== CUB_2 domain-containing protein (CELE_F54E2.1), Caenorhabditis elegans [Q9TXK1] ==

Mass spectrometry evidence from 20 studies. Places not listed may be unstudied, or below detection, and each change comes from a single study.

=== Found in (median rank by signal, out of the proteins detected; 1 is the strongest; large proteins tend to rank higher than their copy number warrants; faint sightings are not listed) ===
- intestine: no. 390 of 2100 (1 study)
- whole body: no. 1300 of 5100 (4 studies, 360 to 1700)
- adult worm: no. 1000 of 2100 (1 study)
- young adult: no. 1900 of 5200 (2 studies, 1400 to 2300)
- larva: no. 1600 of 3300 (1 study)
- whole animal: no. 2000 of 4700 (4 studies, 1400 to 2800)
- whole organism: no. 2300 of 4500 (5 studies, 1200 to 3300)

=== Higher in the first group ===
- UV-B (60 mJ/cm2, 6 h) vs mock treatment [whole L1 larvae of Caenorhabditis elegans (wild type N2)]: 2.7-fold (n=5)
- UV-B (60 mJ/cm2, 6 h) vs mock treatment [whole L1 larvae of Caenorhabditis elegans lin-52(n771) mutants]: 2.4-fold (n=5)
- L3 larvae (exiting dauer) vs dauer larvae [whole daf-2(e1370) mutant Caenorhabditis elegans larvae]: quantified only in L3 larva (n=3)
- day 6 vs day 0, wild type [insoluble protein aggregates from Caenorhabditis elegans]: quantified only in wt D6 (n=3)
- day 5 vs day 1 of adulthood, wild type [whole adult C. elegans worms]: 1.8-fold (n=4)
- vhl-1(ok161) mutant vs wild type [young adult Caenorhabditis elegans worms]: 4.3-fold (n=3)

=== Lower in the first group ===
- GCN1 mutant vs wild type, young [polysome fraction of Caenorhabditis elegans]: 2-fold (n=3)

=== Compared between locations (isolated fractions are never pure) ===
- gonad vs intestine, single-worm tissue [Caenorhabditis elegans]: quantified only in intestine, 1 worm (n=6)
- gonad vs intestine, tissue pooled from five worms [Caenorhabditis elegans]: quantified only in intestine, 5 worms (n=4)